Canis lupus Ribosomal protein (RPL10A)

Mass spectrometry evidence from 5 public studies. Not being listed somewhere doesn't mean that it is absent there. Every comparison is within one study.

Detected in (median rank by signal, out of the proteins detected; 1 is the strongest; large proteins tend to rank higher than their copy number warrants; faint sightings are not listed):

• endothelial colony-forming cells [no. 330 of 7200 (1 study)]
• mammary tumor [no. 650 of 2000 (1 study)]

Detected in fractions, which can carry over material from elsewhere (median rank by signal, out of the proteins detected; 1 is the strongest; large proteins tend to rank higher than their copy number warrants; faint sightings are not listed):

• dog uterine stromal cells, extracellular vesicles [no. 39 of 2200 (1 study)]
• adipose-derived mesenchymal stem cells, culture medium [no. 180 of 770 (1 study)]
• ileum, mucus [no. 400 of 3100 (1 study)]
• jejunum, mucus [no. 420 of 3500 (1 study)]
• cecum, mucus [no. 400 of 2700 (1 study)]
• duodenum, mucus [no. 490 of 3300 (1 study)]
• proximal colon, mucus [no. 570 of 3200 (1 study)]
• distal colon, mucus [no. 710 of 3600 (1 study)]